**Homo sapiens KCNJ4, Inward rectifier potassium channel 4 [P48050]**

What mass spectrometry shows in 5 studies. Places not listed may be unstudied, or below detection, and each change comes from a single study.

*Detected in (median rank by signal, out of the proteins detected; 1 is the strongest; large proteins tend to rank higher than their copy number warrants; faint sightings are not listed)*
- prefrontal cortex; no. 4400 of 8500 (1 study)
- COR-L24 cells; no. 4700 of 8500 (1 study)

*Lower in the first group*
- post-mortem middle temporal lobe grey matter from human donors | early-onset Alzheimer's disease vs age-matched cognitively unimpaired younger controls | 1.7-fold (n=11)

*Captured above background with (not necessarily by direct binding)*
- BirA*-FLAG bait BioID streptavidin pull-downs from human Flp-In T-REx 293 cells | Kir2.1 wild-type BioID vs transmembrane control BioID | quantified only in Kir2.1 WT (n=3)

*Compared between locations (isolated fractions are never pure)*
- extracellular vesicles isolated by density gradient from postmortem brain tissue of individuals with Alzheimer's disease | density fraction 7 (mitochondria-enriched EVs) vs fraction 4 (endo-lysosomal-enriched EVs) | 3.2-fold higher (n=8)